## Mus musculus Sperm microtubule inner protein 8 (Spmip8) [Q6IMH0]

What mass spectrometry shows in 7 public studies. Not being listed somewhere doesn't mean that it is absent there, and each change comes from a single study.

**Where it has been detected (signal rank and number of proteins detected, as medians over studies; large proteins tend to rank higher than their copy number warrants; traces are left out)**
  sperm — rank 780 of 4600 (2 studies, 460 to 1100)
  testis — rank 2800 of 5900 (3 studies, 860 to 3900)

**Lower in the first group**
  Tmem232 knockout vs wild type — sperm from the cauda epididymis of 8-week-old male mice — 2.7-fold (n=3)
  Mov10l1 conditional knockout vs littermate control — testes of adult mice — quantified only in Control (n=5)